**Polar metabolites of Synechococcus elongatus PCC 11801 cells extracted with methanol–chloroform and 0.2 M ammonium hydroxide**

Exponentially growing cultures of the recently isolated cyanobacterium Synechococcus elongatus PCC 11801 were filtered, quenched in cold methanol and extracted with chloroform. Dilute ammonium hydroxide was used in place of water to split the phases, and the aqueous layer was analysed by reversed-phase LC-MS in negative ion mode. The study compared solvent systems for recovering the central-carbon intermediates needed for 13C metabolic flux analysis in photosynthetic organisms. The mild base was needed to extract these metabolites adequately from S. elongatus strains.

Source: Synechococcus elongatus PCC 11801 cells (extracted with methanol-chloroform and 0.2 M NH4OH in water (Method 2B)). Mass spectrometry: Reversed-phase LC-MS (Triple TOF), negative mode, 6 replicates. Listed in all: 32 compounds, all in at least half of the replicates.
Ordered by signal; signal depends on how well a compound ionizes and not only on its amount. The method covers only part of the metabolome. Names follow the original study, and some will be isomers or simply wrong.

Myristic acid; ATP; Citric acid; 3-Phosphoglyceric acid; UDP-glucose; ADP; UMP; Ribulose 1,5-bisphosphate; UDP-N-acetylgalactosamine; 2-Isopropylmalic acid; Aconitic acid; UDP-N-acetylmuramoyl-L-alanine; 2-Deoxyglucose 1-phosphate; Glu-Leu; UDP-xylose.
ADP-glucose; Glucose 6-phosphate; Dihydrobiopterin; Pentadecanoic acid; Sedoheptulose 7-phosphate; Lactic acid; Cystine; Malic acid; Glutamic acid; IMP; Phosphoenolpyruvic acid; GDP-hexose; Trp-Glu; Sucrose; N-Acetylglutamic acid.
Pyroglutamic acid; Acetyl-CoA.

Calvin–Benson cycle intermediates are well represented, including ribulose 1,5-bisphosphate, 3-phosphoglycerate and sedoheptulose 7-phosphate. So are nucleotide sugars such as ADP-glucose, the glycogen precursor, and UDP-N-acetylmuramoyl-L-alanine, an early peptidoglycan building block. Negative-mode signal depends strongly on how well each compound ionizes, so the order reflects detectability as much as cellular amount.